Title: Mycobacterium tuberculosis hisE Phosphoribosyl-ATP pyrophosphatase [P9WMM9]

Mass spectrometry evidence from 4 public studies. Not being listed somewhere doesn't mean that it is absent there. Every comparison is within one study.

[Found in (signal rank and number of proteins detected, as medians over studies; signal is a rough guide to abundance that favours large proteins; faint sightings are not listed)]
* cultured cells  no. 1200 of 2500 (4 studies, 260 to 1400)

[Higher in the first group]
* acid stress pH 4.5 vs pH 6.5 [cell lysate of Mycobacterium tuberculosis clinical isolate S169 cultures]: 1.6-fold (n=3)

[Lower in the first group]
* corramycin (0.125x MIC, 5 d) vs DMSO [Mycobacterium tuberculosis H37Ra cells grown in 7H9 medium with OADC]: 2.1-fold (n=4)